# ADP ribosylation factor protein (APZ42_034547) in Daphnia magna

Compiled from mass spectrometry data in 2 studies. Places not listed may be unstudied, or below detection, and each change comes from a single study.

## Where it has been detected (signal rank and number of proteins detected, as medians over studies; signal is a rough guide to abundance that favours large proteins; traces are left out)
* gut	#550 of 5000 (1 study)
* whole body	#620 of 4400 (1 study)
* whole organism	#1400 of 2300 (1 study)